# Atp6v1b2, V-type proton ATPase subunit B, brain isoform, Mus musculus (entries 1 to 273 of 546)

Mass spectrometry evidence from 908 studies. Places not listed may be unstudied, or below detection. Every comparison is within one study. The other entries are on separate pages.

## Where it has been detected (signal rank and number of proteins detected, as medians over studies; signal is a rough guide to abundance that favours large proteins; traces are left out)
* olfactory bulb | no. 36 of 3600 (3 studies, 33 to 51)
* dentate gyrus | no. 40 of 3800 (2 studies, 31 to 50)
* osteoclasts | no. 45 of 3400 (1 study)
* medial prefrontal cortex | no. 50 of 2400 (1 study)
* corpus callosum | no. 74 of 5100 (2 studies, 46 to 100)
* cultured hippocampal neurons | no. 71 of 4400 (1 study)
* hippocampus | no. 70 of 4100 (48 studies, middle half 54 to 94)
* hippocampal neurons | no. 96 of 7300 (2 studies, 73 to 120)
* Purkinje cells | no. 59 of 2600 (1 study)
* mixed forebrain culture | no. 67 of 3300 (1 study)
* midbrain | no. 84 of 5100 (1 study)
* cerebral cortex | no. 78 of 4400 (16 studies, middle half 68 to 110)
* prefrontal cortex | no. 92 of 5600 (4 studies, 20 to 190)
* striatum | no. 85 of 4700 (11 studies, middle half 76 to 110)
* pulmonary artery smooth muscle cells | no. 66 of 2200 (1 study)
* brain | no. 95 of 4400 (46 studies, middle half 72 to 140)
* nucleus accumbens | no. 61 of 1700 (4 studies, 31 to 96)
* thalamus | no. 110 of 5200 (2 studies, 99 to 120)
* hypothalamus | no. 90 of 3600 (10 studies, middle half 72 to 140)
* N9 microglia | no. 120 of 6300 (1 study)
* frontal cortex | no. 98 of 4200 (3 studies, 53 to 99)
* cortical neurons (Mus musculus with West Nile virus) | no. 110 of 4800 (1 study)
* cortex | no. 80 of 2500 (5 studies, 48 to 410)
* motor cortex | no. 75 of 2100 (1 study)
* primary neurons | no. 120 of 5000 (2 studies, 120 to 130)
* bone marrow-derived dendritic cells (Mus musculus with Murine coronavirus) | no. 97 of 2600 (1 study)
* cerebellum | no. 130 of 4500 (10 studies, middle half 110 to 200)
* neural retina | no. 150 of 6200 (2 studies, 150 to 160)
* cortico-hippocampal neurons | no. 120 of 3800 (1 study)
* macrophages | no. 160 of 5500 (2 studies, 80 to 240)
* BV-2 cells | no. 170 of 6000 (5 studies, 99 to 660)
* retina | no. 120 of 3100 (15 studies, middle half 94 to 150)
* cortical neurons | no. 170 of 4900 (9 studies, middle half 130 to 340)
* spinal cord | no. 140 of 3300 (6 studies, 42 to 170)
* preosteoclasts | no. 190 of 5600 (1 study)
* bone marrow-derived macrophages | no. 150 of 3600 (13 studies, middle half 89 to 250)
* medial forebrain bundle | no. 97 of 1500 (1 study)
* alveolar macrophages | no. 160 of 4000 (1 study)
* peripheral nerve | no. 140 of 2900 (1 study)
* caudate putamen | no. 99 of 1500 (1 study)
* cultured microglia | no. 220 of 7000 (1 study)
* ventral mesencephalon | no. 100 of 1500 (1 study)
* suprachiasmatic nucleus | no. 100 of 1500 (1 study)
* forebrain excitatory neurons | no. 180 of 4700 (1 study)
* monocytic MDSCs | no. 120 of 1900 (1 study)
* cancer-associated fibroblasts | no. 210 of 5500 (1 study)
* pancreatic beta cells | no. 150 of 2700 (2 studies, 22 to 270)
* pancreatic islets | no. 220 of 5500 (7 studies, 120 to 310)
* ventral tegmental area | no. 160 of 3200 (1 study)
* hippocampal CA pyramidal cell layer | no. 180 of 3800 (1 study)
* brainstem | no. 170 of 3300 (1 study)
* cone photoreceptors | no. 100 of 1100 (1 study)
* gonadal white adipocytes | no. 260 of 7600 (1 study)
* Hoxb8-derived macrophages | no. 220 of 5100 (2 studies, 210 to 230)
* bone marrow-derived macrophages (Mus musculus with Mycobacterium avium) | no. 140 of 2100 (1 study)
* nucleus pulposus | no. 200 of 4300 (1 study)
* kidney cortex | no. 130 of 1700 (2 studies, 97 to 160)
* kidney | no. 220 of 4800 (28 studies, middle half 160 to 260)
* kidney tubules | no. 250 of 6100 (2 studies, 150 to 360)
* MIN6 cells | no. 250 of 5600 (2 studies, 110 to 390)
* immortalized macrophages | no. 200 of 3400 (2 studies, 190 to 210)
* late 1-cell embryo | no. 250 of 5200 (2 studies, 220 to 270)
* astrocytes | no. 290 of 6800 (2 studies, 130 to 450)
* bone marrow-derived dendritic cells | no. 190 of 2900 (2 studies, 84 to 300)
* late 2-cell embryo | no. 260 of 5200 (2 studies, 250 to 280)
* IMG microglial cells | no. 320 of 7700 (2 studies, 220 to 420)
* B16 cells | no. 270 of 5600 (1 study)
* dentate gyrus granule cell layer | no. 230 of 3700 (1 study)
* rod photoreceptors | no. 120 of 1100 (1 study)
* NSC-34 cells | no. 300 of 6300 (1 study)
* splenic red pulp macrophages | no. 310 of 6400 (1 study)
* kidney (Mus musculus with Mouse kidney parvovirus) | no. 180 of 2100 (1 study)
* lung neutrophils | no. 270 of 4000 (2 studies, 200 to 330)
* AML cells | no. 320 of 5600 (1 study)
* J774A.1 cells | no. 330 of 5900 (1 study)
* cortical cultures | no. 280 of 4200 (1 study)
* MII oocytes | no. 270 of 3800 (4 studies, 230 to 310)
* J774A.1 macrophages | no. 43 of 98 (1 study)
* lung tumor | no. 310 of 5000 (2 studies, 260 to 360)
* liver-recruited macrophages | no. 300 of 4600 (1 study)
* circle of Willis | no. 280 of 4000 (1 study)
* cortical cultures (Mus musculus with Human alphaherpesvirus 1) | no. 290 of 4100 (1 study)
* dorsal root ganglion macrophages | no. 200 of 1900 (1 study)
* immortalized bone marrow-derived macrophages | no. 320 of 4400 (5 studies, 140 to 1000)
* forebrain | no. 330 of 4700 (2 studies, 59 to 600)
* sciatic nerve | no. 360 of 5500 (6 studies, 140 to 590)
* BMA3.1A7 cells | no. 360 of 5500 (1 study)
* RAW264.7 cells | no. 310 of 3800 (6 studies, 220 to 410)
* spinal cord macrophages | no. 480 of 8400 (1 study)
* kidney abscess (Mus musculus with Staphylococcus aureus) | no. 240 of 2100 (1 study)
* bone marrow monocytes | no. 340 of 4100 (1 study)
* bone marrow neutrophils | no. 320 of 3700 (4 studies, 210 to 430)
* abscess interface (Mus musculus with Staphylococcus aureus) | no. 250 of 2200 (1 study)
* CGR8 cells | no. 420 of 6000 (1 study)
* peritoneal macrophages | no. 450 of 6800 (1 study)
* 3T3-L1 adipocytes | no. 300 of 3000 (1 study)
* visceral adipose tissue | no. 460 of 6300 (2 studies, 290 to 630)
* paw skin | no. 490 of 6900 (2 studies, 390 to 590)
* cortical astrocytes | no. 480 of 6500 (1 study)
* liver endothelial cells | no. 380 of 4100 (1 study)
* lens fiber cells | no. 290 of 2300 (1 study)
* retinal progenitor cells | no. 410 of 4700 (1 study)
* lineage-negative bone marrow cells | no. 380 of 4000 (1 study)
* hippocampal slice culture | no. 250 of 1800 (1 study)
* iKras PDAC cells | no. 430 of 5100 (1 study)
* blastocyst | no. 390 of 4200 (5 studies, 270 to 480)
* peritoneal mast cells | no. 420 of 4700 (1 study)
* Neuro-2a cells | no. 450 of 5200 (4 studies, 390 to 590)
* 4-cell embryo | no. 260 of 1700 (4 studies, 230 to 330)
* 8-cell embryo | no. 270 of 1900 (4 studies, 260 to 340)
* full-grown oocytes | no. 360 of 3200 (2 studies, 300 to 420)
* microglia | no. 460 of 5200 (9 studies, middle half 340 to 650)
* NCU10K cells | no. 390 of 3600 (1 study)
* spinal cord neural stem cells | no. 480 of 5400 (1 study)
* subcutaneous adipose tissue | no. 520 of 6200 (2 studies, 360 to 690)
* mini-oocytes | no. 520 of 6000 (1 study)
* germinal vesicle oocytes | no. 410 of 3800 (2 studies, 380 to 430)
* bEnd.3 cells | no. 490 of 5300 (2 studies, 440 to 540)
* blood progenitor cells | no. 620 of 8300 (1 study)
* hepatocellular carcinoma tumor | no. 230 of 1100 (1 study)
* GT1-7 cells | no. 420 of 3700 (1 study)
* neuroblastoma tumor | no. 640 of 8200 (2 studies, 560 to 710)
* 2-cell embryo | no. 300 of 1800 (2 studies, 260 to 340)
* neural progenitor cells | no. 480 of 4600 (2 studies, 450 to 520)
* pericytes | no. 500 of 5000 (1 study)
* Hoxb8-derived neutrophils | no. 450 of 3900 (1 study)
* lung fibroblasts | no. 600 of 7100 (1 study)
* 1-cell embryo | no. 320 of 2000 (2 studies, 280 to 370)
* morula | no. 360 of 2400 (4 studies, 290 to 560)
* round spermatids | no. 570 of 6100 (2 studies, 500 to 640)
* lymph node fibroblastic reticular cells | no. 380 of 2800 (1 study)
* embryo head | no. 640 of 7400 (1 study)
* cochlea | no. 270 of 1300 (1 study)
* embryo | no. 570 of 5400 (2 studies, 390 to 740)
* alveolar type 2 cells | no. 470 of 3700 (1 study)
* spermatogonia | no. 600 of 5900 (2 studies, 510 to 680)
* peritoneal exudate cells | no. 540 of 4700 (1 study)
* gonadal white adipose tissue | no. 250 of 1000 (1 study)
* dorsal root ganglion | no. 700 of 7900 (3 studies, 440 to 1000)
* C2C12 cells | no. 630 of 6100 (2 studies, 390 to 870)
* Y1 cells | no. 470 of 3400 (1 study)
* oocytes | no. 360 of 2000 (9 studies, middle half 300 to 420)
* inhibitory forebrain neurons | no. 500 of 3800 (1 study)
* bone marrow | no. 540 of 4400 (4 studies, 410 to 840)
* Paneth cells (Mus musculus with Salmonella enterica) | no. 550 of 4600 (1 study)
* embryonic cerebral cortex | no. 650 of 6200 (2 studies, 600 to 700)
* gonadal adipose tissue | no. 670 of 6400 (1 study)
* type II pneumocytes | no. 340 of 1600 (1 study)
* sperm | no. 550 of 4200 (3 studies, 310 to 840)
* fetal liver HSPCs | no. 520 of 3800 (1 study)
* RAW264.7 cells (Mus musculus with Streptococcus suis) | no. 450 of 2800 (1 study)
* Paneth cells | no. 590 of 4600 (1 study)
* PMJ2-R cells | no. 170 of 370 (1 study)
* activated B cells | no. 780 of 7800 (2 studies, 740 to 820)
* cortical thymic epithelial cells | no. 480 of 2900 (1 study)
* oocytes and preimplantation embryos | no. 450 of 2600 (1 study)
* subcutaneous white adipose tissue | no. 700 of 6100 (3 studies, 520 to 1100)
* LM3 cells | no. 680 of 5800 (1 study)
* metaphase II oocytes | no. 360 of 1600 (1 study)
* reprogrammed hepatocytes | no. 560 of 3800 (1 study)
* cerebral microvessels | no. 440 of 2300 (1 study)
* spleen | no. 730 of 6300 (12 studies, middle half 640 to 980)
* glomeruli | no. 910 of 9700 (1 study)
* testis | no. 670 of 5200 (9 studies, middle half 380 to 790)
* spermatocytes | no. 780 of 7000 (1 study)
* thymus | no. 830 of 7800 (3 studies, 660 to 1000)
* gastruloids | no. 670 of 5000 (1 study)
* MutuDC cells | no. 760 of 6400 (1 study)
* intestinal crypts | no. 600 of 4100 (1 study)
* kidney medullary cells | no. 620 of 4200 (1 study)
* saliva | no. 500 of 2700 (1 study)
* brain endothelial cells | no. 640 of 4300 (5 studies, 430 to 990)
* liver sinusoidal endothelial cells | no. 790 of 6500 (1 study)
* leukemia stem cells | no. 760 of 6100 (2 studies, 220 to 1300)
* forearm bone | no. 790 of 6400 (1 study)
* large intestine | no. 840 of 7300 (1 study)
* pancreas | no. 700 of 4800 (4 studies, 440 to 920)
* embryonic stem cells | no. 710 of 5000 (25 studies, middle half 590 to 900)
* podocytes | no. 750 of 5500 (2 studies, 710 to 790)
* spinal cord stem cell cultures | no. 720 of 4900 (1 study)
* epididymal white adipose tissue | no. 720 of 4800 (5 studies, 450 to 1100)
* skin | no. 530 of 2600 (4 studies, 430 to 830)
* Ba/F3 cells | no. 740 of 4900 (3 studies, 650 to 1100)
* adipose tissue | no. 850 of 6500 (1 study)
* Hoxb8-FL cells | no. 540 of 2600 (1 study)
* NIH-3T3 cells | no. 720 of 4600 (8 studies, middle half 530 to 860)
* bronchoalveolar lavage fluid | no. 460 of 1900 (2 studies, 420 to 510)
* AML12 cells | no. 670 of 3900 (2 studies, 590 to 750)
* lens | no. 600 of 3100 (2 studies, 480 to 710)
* natural killer cells | no. 730 of 4600 (2 studies, 520 to 930)
* somatosensory cortex | no. 170 of 250 (1 study)
* spleen B cells | no. 830 of 5900 (2 studies, 810 to 860)
* lung | no. 770 of 5000 (21 studies, middle half 500 to 1000)
* posterior presomitic mesoderm | no. 940 of 7400 (1 study)
* C2C12 myotubes | no. 680 of 3800 (3 studies, 650 to 1300)
* CLU177 cells | no. 710 of 4100 (1 study)
* somites | no. 970 of 7500 (1 study)
* anterior presomitic mesoderm | no. 980 of 7500 (1 study)
* myeloid-derived suppressor cells | no. 210 of 340 (1 study)
* neocortex | no. 810 of 5100 (1 study)
* pelvis | no. 890 of 6100 (1 study)
* stomach | no. 990 of 7700 (3 studies, 920 to 1100)
* urine | no. 400 of 1200 (2 studies, 280 to 510)
* calvaria | no. 770 of 4600 (1 study)
* activated CD4+ T cells | no. 790 of 4600 (2 studies, 690 to 890)
* neural stem cells | no. 690 of 3600 (4 studies, 300 to 1000)
* lacrimal gland | no. 440 of 1500 (1 study)
* cytotoxic T cells | no. 940 of 6600 (5 studies, 800 to 1200)
* sublingual gland | no. 730 of 3900 (1 study)
* C2C12 myoblasts | no. 490 of 1700 (1 study)
* tenocytes | no. 940 of 6200 (1 study)
* synovial fluid | no. 530 of 2000 (1 study)
* glomerulus | no. 780 of 4200 (5 studies, 300 to 890)
* hematopoietic progenitor cells | no. 980 of 6600 (1 study)
* cecum | no. 790 of 4200 (1 study)
* brown adipose tissue | no. 770 of 3800 (12 studies, middle half 690 to 930)
* cardiac outflow tract | no. 980 of 6200 (1 study)
* B16-F10 cells | no. 1100 of 7400 (1 study)
* B cells | no. 970 of 6000 (3 studies, 860 to 1100)
* hepatoma cells | no. 1200 of 8600 (1 study)
* pluripotent stem cells | no. 1100 of 7000 (1 study)
* mast cells | no. 1000 of 6600 (1 study)
* MEF cells | no. 920 of 5100 (1 study)
* ML-1 cells | no. 1100 of 7000 (1 study)
* ovary | no. 1100 of 6900 (2 studies)
* Pfa1 cells | no. 820 of 4100 (1 study)
* femur | no. 790 of 3700 (2 studies, 760 to 820)
* naive CD4+ T cells | no. 770 of 3500 (4 studies, 400 to 1300)
* Th17 cells | no. 890 of 4600 (2 studies, 870 to 910)
* head | no. 1000 of 5800 (1 study)
* proximal colon | no. 1000 of 5900 (1 study)
* small cell lung cancer cells | no. 1000 of 5700 (1 study)
* cardiac endothelial cells | no. 620 of 2100 (1 study)
* blood basophils | no. 810 of 3700 (1 study)
* granulosa cells | no. 770 of 3200 (1 study)
* CD8+ T cells | no. 1100 of 6500 (15 studies, middle half 920 to 1300)
* intestinal epithelial cells | no. 1200 of 7300 (1 study)
* colon epithelial cells | no. 940 of 4700 (5 studies, 650 to 1100)
* ileum | no. 1100 of 6100 (1 study)
* brain interstitial fluid | no. 310 of 510 (1 study)
* pancreatic cancer cells | no. 1200 of 7100 (1 study)
* TtT/GF cells | no. 620 of 2000 (1 study)
* embryonic fibroblasts | no. 970 of 4800 (26 studies, middle half 630 to 1100)
* intestinal organoids | no. 950 of 4600 (3 studies, 800 to 1200)
* bone marrow pro/pre-B cells | no. 900 of 4200 (1 study)
* diaphragm | no. 1100 of 6100 (1 study)
* jejunum | no. 1000 of 5400 (3 studies, 910 to 1800)
* tear fluid | no. 510 of 1300 (2 studies, 500 to 530)
* mIMCD-3 cells | no. 1000 of 5100 (2 studies, 980 to 1000)
* hematopoietic stem cells | no. 560 of 1500 (3 studies, 340 to 700)
* small intestine epithelium | no. 930 of 4200 (2 studies, 810 to 1100)
* distal colon | no. 1100 of 6000 (1 study)
* thoracic aorta | no. 1300 of 7900 (1 study)
* CD4+ T cells | no. 1200 of 6600 (8 studies, middle half 990 to 1400)
* blood plasma | no. 560 of 1400 (3 studies, 270 to 1300)
* forepaw | no. 870 of 3500 (1 study)
* submandibular gland | no. 920 of 3900 (1 study)
* fibroblasts | no. 1200 of 6400 (2 studies, 1100 to 1300)
* induced regulatory T cells | no. 920 of 3800 (1 study)
* aortic arch | no. 660 of 1900 (2 studies, 170 to 1200)
* colon epithelium (Mus musculus with Citrobacter rodentium) | no. 1200 of 6300 (1 study)
* cortical GFP-negative cells | no. 970 of 3900 (2 studies, 880 to 1100)
* pancreatic cancer organoids | no. 1100 of 5100 (1 study)
* heart left ventricle | no. 1100 of 4600 (4 studies, 590 to 1400)
* activated splenocytes | no. 1100 of 5000 (1 study)
* glomerular endothelial cells | no. 990 of 4000 (1 study)
* marginal zone B cells | no. 1100 of 4900 (1 study)
* splenic marginal zone B cells | no. 1100 of 4900 (1 study)
* blood myeloid cells | no. 1200 of 6000 (1 study)
* E0771 cells | no. 1200 of 6000 (1 study)
* cerebrospinal fluid | no. 680 of 1700 (2 studies, 160 to 1200)
* preMegE bone marrow progenitors | no. 1100 of 4200 (1 study)
* intestine | no. 1400 of 7600 (3 studies, 1200 to 1600)